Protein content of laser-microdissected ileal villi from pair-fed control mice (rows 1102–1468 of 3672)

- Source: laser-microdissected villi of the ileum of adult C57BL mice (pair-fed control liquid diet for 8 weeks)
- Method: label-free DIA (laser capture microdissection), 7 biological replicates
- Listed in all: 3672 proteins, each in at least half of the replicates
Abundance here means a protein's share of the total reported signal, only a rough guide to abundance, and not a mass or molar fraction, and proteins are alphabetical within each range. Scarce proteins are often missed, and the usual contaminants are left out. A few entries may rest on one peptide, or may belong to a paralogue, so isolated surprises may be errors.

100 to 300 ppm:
- Aars1
- Abcc3
- Abhd3
- Acly
- Acox1
- Acsf2
- Acta1
- Actr3
- Adgre5
- Aldh18a1
- Alpg
- Aoc3
- Ap1s1
- Ap2b1
- Ap3b1
- Apool
- Arpc2
- Atp1b3
- Atp6v0a2
- Atp7a
- Atxn2l
- Bnip1
- C1galt1c1
- Casp8
- Ccar1
- Chd4
- Cip2a
- Clptm1
- Cnot1
- Comt
- Cttn
- Cyp3a25
- Ddx39b
- Dhcr24
- Dnajc3
- Ecm1
- Ei24
- Eif2s1
- Eif3l
- Eif4a3
- Eif4g1
- Eif6
- Elob
- Emc6
- Ergic1
- Etfa
- Fabp2
- Fbll1
- Gak
- Gatad2a
- Gda
- Gls
- Gtf2b
- Gucy2c
- Gzma
- Hadh
- Hnf4a
- Hsd11b1
- Idh3g
- Ifih1
- Igtp
- Irf2bp1
- Itgav
- Lamb3
- Lamp1
- Lcp1
- Ldlr
- Lgals1
- Lgals6
- Lrrc19
- Magoh/Magohb
- Mapk1
- Mapk13
- Mia3
- Mospd1
- Mrps30
- Mst1r
- Myo1e
- Myof
- Napa
- Ndrg3
- Ndufb6
- Nectin2
- Nmi
- Nop58
- Ogfod3
- P01756 Ig heavy chain V region MOPC 104E
- Parp9
- Pcca
- Pex14
- Phgdh
- Pigu
- Pitpna
- Pkp1
- Pkp3
- Plpp2
- Polr2a
- Ppib
- Prkag1
- Prodh
- Prpf40a
- Psen1
- Psmb1
- Psmd3
- Ptgfrn
- Q91V76 Ester hydrolase C11orf54 homolog
- Qars1
- Rab17
- Rab4a
- Rab5b
- Rab9a
- Rbbp6
- Rbm25
- Rbm27
- Rdh14
- Ric8a
- Rtcb
- S100a6
- Scamp3
- Scrib
- Scyl2
- Sdc4
- Sec23ip
- Sec61g
- Sel1l
- Serpinh1
- Slc10a2
- Slc16a10
- Slc33a1
- Slc44a1
- Snrpd2
- Srsf10
- Srsf7
- Stx4
- Sucla2
- Sumo1
- Susd2
- Tbc1d15
- Tcp1
- Tes
- Timm17b
- Tln2
- Tmed5
- Tmem214
- Tmem43
- Tomm20
- Trabd
- Trp53i11
- Tubb6
- Txnrd1
- Ubac2
- Ube2n
- Uggt1
- Vnn1
- Vta1
- Vwf
- Yipf4
- Yme1l1
- Ywhag
- Ywhaq

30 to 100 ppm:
- Abi1
- Ace
- Add1
- Add3
- Adpgk
- Afdn
- Afg2a
- Agk
- Aimp1
- Aldh16a1
- Alg9
- Ankrd17
- Ap1g1
- Araf
- Arfgap3
- Arfgef1
- Arg1
- Atox1
- Atp2a1
- Atp2c1
- Atp6v0a1
- Atp6v0d1
- Aup1
- Bet1l
- Bzw1
- C1galt1
- Capn2
- Capns1
- Caprin1
- Capzb
- Casp7
- Cast
- Cd36
- Cd68
- Cdx2
- Chchd2
- Clgn
- Cltb
- Cmas
- Cntn6
- Cog3
- Col15a1
- Col5a1
- Cope
- Coro1b
- Cotl1
- Cpa4
- Dcaf10
- Ddx21
- Ddx54
- Ddx6
- Dhcr7
- Dhrs4
- Dhx15
- Dld
- Dlg1
- Dnah12
- Dnm1l
- Dpm1
- Dpy30
- Duoxa2
- Eif2s2
- Eno1
- Epb41l2
- Ephx1
- Fam20b
- Far2
- Farp2
- Fcer1g
- Filip1l
- Fxr1
- Galnt1
- Gars1
- Gcc2
- Gclm
- Gfm1
- Gnaq
- Gpat4
- Gpr89
- Gpt
- Gsn
- H2-T3
- Hdac1
- Hectd3
- Hgsnat
- Hnrnpa0
- Hook2
- Hpcal1
- Hsdl1
- Hspe1
- Icam1
- Igf2r
- Impa1
- Itga1
- Itgb5
- Itpr3
- Iyd
- Lemd2
- Lgals3bp
- Lmf2
- Lnpep
- Lpcat2
- Lpp
- Lrrc47
- Ltbp4
- Man1a2
- Man1b1
- Matr3
- Mgat1
- Mgat2
- Mgst1
- Mrpl11
- Msh6
- Mta2
- Mthfd1
- Mylk3/Mylk4/Mylk2
- Ncam1
- Nceh1
- Nono
- Nup160
- Nup93
- Oat
- Ociad2
- Orc5
- Parp4
- Pbxip1
- Pcbp2
- Pex1
- Pgk1
- Pi4ka
- Pla2g4c
- Pld1
- Plvap
- Pm20d1
- Polr2b
- Postn
- Ppa1
- Prpf19
- Psma1
- Psmd2
- Psmd5
- Pstpip1
- Ptges
- Rab25
- Rab27b
- Rab33b
- Rab3d
- Rad21
- Rangap1
- Rnpep
- Rpl21
- Rps10
- Rps27
- Rras
- Sco1
- Sec31a
- Selenbp1
- Senp7
- Septin9
- Serpina1d
- Sf3a1
- Sf3b3
- Sgcd
- Slc12a9
- Slc13a2
- Slc26a2
- Slc35b2
- Slc4a1
- Smarca4
- Smim20
- Snd1
- Snrpb/Snrpn
- Snrpd1
- Snw1
- Soat1
- Spint1
- Spint2
- Ssrp1
- Stat3
- Stxbp1
- Surf1
- Taldo1
- Tapt1
- Tardbp
- Tbcd
- Tf
- Tgfb1i1
- Thoc1
- Tlk1
- Tmem120a
- Tmem65
- Tmx2
- Top2b
- Tpi1
- Trim14
- Trip12
- Tubb2b
- Ubtf
- Ufl1
- Ufsp2
- Vars1
- Vps53
- Vsig10
- Wfs1
- Ylpm1
- Ywhab
- Zzef1